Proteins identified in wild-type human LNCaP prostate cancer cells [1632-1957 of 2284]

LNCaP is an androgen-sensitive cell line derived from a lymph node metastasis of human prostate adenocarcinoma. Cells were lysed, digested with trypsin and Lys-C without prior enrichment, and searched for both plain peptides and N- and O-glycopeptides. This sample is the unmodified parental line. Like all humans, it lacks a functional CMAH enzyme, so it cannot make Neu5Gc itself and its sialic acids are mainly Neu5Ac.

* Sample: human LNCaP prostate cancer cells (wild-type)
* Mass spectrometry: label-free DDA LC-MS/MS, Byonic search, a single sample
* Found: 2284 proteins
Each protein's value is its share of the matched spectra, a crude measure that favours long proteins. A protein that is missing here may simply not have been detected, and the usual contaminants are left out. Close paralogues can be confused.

Rank	Gene	Abundance (%)
1632	TSG101	0.011
1633	PSMD8	0.011
1634	CTBS	0.011
1635	SLC35A4	0.011
1636	SBDS	0.011
1637	MCMBP	0.011
1638	LGMN	0.011
1639	PEX19	0.011
1640	LNPEP	0.011
1641	MCU	0.011
1642	GPD2	0.011
1643	SEPHS1	0.011
1644	RTN4IP1	0.011
1645	SPG7	0.011
1646	UQCRB	0.011
1647	PWP2	0.011
1648	SAMM50	0.011
1649	MRPS33	0.011
1650	NDUFS5	0.011
1651	CTPS1	0.011
1652	RPL34	0.011
1653	MRPS26	0.011
1654	TBL1X	0.011
1655	CYB5B	0.011
1656	NDUFB4	0.011
1657	HDAC2	0.011
1658	GSTO1	0.011
1659	SNX3	0.011
1660	UROD	0.011
1661	NRP1	0.011
1662	SNRPD3	0.011
1663	PUS1	0.011
1664	ACTBL2	0.011
1665	CPPED1	0.011
1666	SLC35A2	0.011
1667	MRPL53	0.011
1668	PAM16	0.011
1669	TRA2B	0.011
1670	TPM3	0.011
1671	TM9SF4	0.011
1672	TMEM258	0.011
1673	RPS23	0.011
1674	MAL2	0.011
1675	NDUFA11	0.011
1676	HNRNPAB	0.011
1677	HIGD1A	0.011
1678	ACTG1	0.011
1679	CAB39	0.011
1680	SPON2	0.011
1681	HMGA1	0.011
1682	CSTF2T	0.011
1683	COPS7A	0.011
1684	ST3GAL1	0.011
1685	TAF10	0.011
1686	ZNF207	0.011
1687	COPS8	0.011
1688	Q6ZSR9	0.011
1689	YIPF5	0.011
1690	PSMF1	0.011
1691	UBFD1	0.011
1692	NDUFB11	0.011
1693	NHP2	0.011
1694	UBAC2	0.011
1695	DDTL	0.011
1696	LDHD	0.011
1697	GET3	0.011
1698	ELOC	0.011
1699	SEC61B	0.011
1700	THUMPD1	0.011
1701	PKIB	0.011
1702	CAMLG	0.011
1703	MRPS14	0.011
1704	MRPL43	0.011
1705	XPNPEP3	0.011
1706	U2AF1	0.011
1707	POLR1D	0.011
1708	ESD	0.011
1709	SFXN2	0.011
1710	PFN2	0.011
1711	CBR4	0.011
1712	CAMK2D	0.011
1713	SEC23B	0.011
1714	UTP6	0.011
1715	PDXK	0.011
1716	PAFAH1B2	0.011
1717	BAX	0.011
1718	GYG1	0.011
1719	PSMB6	0.011
1720	YIPF3	0.011
1721	FOXRED1	0.011
1722	PNPO	0.011
1723	ARF5	0.011
1724	COA6	0.011
1725	MCTS1	0.011
1726	PEPD	0.011
1727	RPF2	0.011
1728	PEX14	0.011
1729	MYL12A	0.011
1730	NAA50	0.011
1731	IBA57	0.011
1732	MAT2B	0.011
1733	SYMPK	0.011
1734	RBM22	0.011
1735	DFFA	0.011
1736	FAM3C	0.011
1737	KIAA0319L	0.011
1738	CHMP4B	0.011
1739	GART	0.011
1740	RCC2	0.011
1741	FAH	0.011
1742	PLBD2	0.011
1743	CNOT2	0.011
1744	VTI1B	0.011
1745	MSN	0.011
1746	NLE1	0.011
1747	NUFIP2	0.011
1748	HOOK2	0.011
1749	KPNA6	0.011
1750	GMPS	0.011
1751	ABAT	0.011
1752	MAD1L1	0.011
1753	PPP4R2	0.011
1754	GTF3C3	0.011
1755	SMC4	0.011
1756	BAZ1B	0.011
1757	DDX47	0.011
1758	ATP6V1E1	0.011
1759	SLC35B2	0.011
1760	PALS1	0.011
1761	IDI1	0.011
1762	PRPF31	0.011
1763	PMVK	0.011
1764	G3BP2	0.011
1765	LARP4B	0.011
1766	GTPBP6	0.011
1767	RAB27B	0.011
1768	MTX3	0.011
1769	LSS	0.011
1770	CDK5RAP3	0.011
1771	LYAR	0.011
1772	ACOT9	0.011
1773	EMG1	0.011
1774	ACACA	0.011
1775	PPOX	0.011
1776	ADAM10	0.011
1777	FTH1	0.011
1778	SMC2	0.011
1779	PFDN5	0.011
1780	ELAC2	0.011
1781	NOL11	0.011
1782	FIS1	0.011
1783	TBL3	0.011
1784	GMPPB	0.011
1785	ATP2B1	0.011
1786	LEMD3	0.011
1787	DECR2	0.011
1788	POLR2B	0.011
1789	MARK2	0.011
1790	SCAF8	0.011
1791	WDR43	0.011
1792	DCTPP1	0.011
1793	VANGL1	0.011
1794	WAC	0.011
1795	ARID1A	0.011
1796	GAMT	0.011
1797	NUDT5	0.011
1798	MRPS30	0.011
1799	AIP	0.011
1800	GBF1	0.011
1801	ATP6V1H	0.011
1802	FLVCR1	0.011
1803	ARFIP2	0.011
1804	FLYWCH2	0.011
1805	COASY	0.011
1806	AFF4	0.011
1807	AP3D1	0.011
1808	COG2	0.011
1809	RFC1	0.011
1810	CGREF1	0.011
1811	PRRC1	0.011
1812	PRKD1	0.011
1813	CHMP5	0.011
1814	IDH3G	0.011
1815	CDS2	0.011
1816	GIPC1	0.011
1817	CYB5R3	0.011
1818	EMC3	0.011
1819	STAT3	0.011
1820	NELFE	0.011
1821	GOLGA2	0.011
1822	DBNL	0.011
1823	SLC16A1	0.011
1824	NOA1	0.011
1825	ATRX	0.011
1826	C8orf82	0.011
1827	PTGFRN	0.011
1828	NAE1	0.011
1829	MRPS9	0.011
1830	NUP160	0.011
1831	PON2	0.011
1832	PIGS	0.011
1833	UGP2	0.011
1834	RFC2	0.011
1835	GPX4	0.011
1836	NDUFA6	0.011
1837	MAPK1	0.011
1838	TMEM245	0.011
1839	FNBP4	0.011
1840	MB	0.011
1841	SCO1	0.011
1842	EPHX2	0.011
1843	QSOX1	0.011
1844	AP2A1	0.011
1845	ALG1	0.011
1846	BCAS2	0.011
1847	PAXBP1	0.011
1848	COPS6	0.011
1849	CUL3	0.011
1850	CYP51A1	0.011
1851	TMEM87A	0.011
1852	RAE1	0.011
1853	CRAT	0.011
1854	TAOK3	0.011
1855	NPTN	0.011
1856	TXNRD1	0.011
1857	ARFGEF3	0.011
1858	SLC33A1	0.011
1859	EIF5	0.011
1860	PGP	0.011
1861	GCDH	0.011
1862	FAM136A	0.011
1863	EHD4	0.011
1864	THOC5	0.011
1865	LSM6	0.011
1866	FKBP15	0.011
1867	ATP6V1C1	0.011
1868	CSNK1A1	0.011
1869	H1-0	0.011
1870	MIX23	0.011
1871	CUX1	0.011
1872	FDFT1	0.011
1873	EHMT1	0.011
1874	TMEM209	0.011
1875	CSNK2B	0.011
1876	HGS	0.011
1877	EIF3J	0.011
1878	DIMT1	0.011
1879	COPG2	0.011
1880	RETSAT	0.011
1881	PFKL	0.011
1882	PKP4	0.011
1883	SLC12A7	0.011
1884	VPS4A	0.011
1885	GNL2	0.011
1886	ISY1	0.011
1887	BLMH	0.011
1888	COPE	0.011
1889	CHCHD6	0.011
1890	CMAS	0.011
1891	STT3B	0.011
1892	SLC25A12	0.011
1893	DHRS7B	0.011
1894	PRPS1L1	0.011
1895	SNX27	0.011
1896	IPO7	0.011
1897	RECQL	0.011
1898	CTSB	0.011
1899	TMX3	0.011
1900	SUGP2	0.011
1901	IMPA1	0.011
1902	POM121	0.011
1903	BLVRA	0.011
1904	TRUB1	0.011
1905	TANC1	0.011
1906	FASTKD2	0.011
1907	AKAP8	0.011
1908	ARL2	0.011
1909	OXA1L	0.011
1910	ABCC1	0.011
1911	ABCB6	0.011
1912	CC2D1A	0.011
1913	GIGYF2	0.011
1914	OGT	0.011
1915	SMARCA4	0.011
1916	APCS	0.011
1917	CCDC51	0.011
1918	ACAA2	0.011
1919	TMX1	0.011
1920	CUSTOS	0.011
1921	COIL	0.011
1922	TBL2	0.011
1923	GFUS	0.011
1924	BCL7A	0.011
1925	DTYMK	0.011
1926	PIN1	0.011
1927	DHRS1	0.008
1928	GRHL2	0.008
1929	RSAD1	0.008
1930	VPS11	0.008
1931	TBCA	0.008
1932	ZNF598	0.008
1933	EARS2	0.008
1934	SRRM1	0.008
1935	NDUFC2	0.008
1936	TOMM7	0.008
1937	OSBPL8	0.008
1938	SDR39U1	0.008
1939	RNASET2	0.008
1940	AMACR	0.008
1941	ZKSCAN1	0.008
1942	ASS1	0.008
1943	PPIL1	0.008
1944	ISOC1	0.008
1945	DTNA	0.008
1946	NPC2	0.008
1947	SEC11C	0.008
1948	GAR1	0.008
1949	CREG1	0.008
1950	CRELD2	0.008
1951	FAM83H	0.008
1952	NDE1	0.008
1953	THEM6	0.008
1954	CBS	0.008
1955	AP1G1	0.008
1956	NT5C2	0.008
1957	CETN2	0.008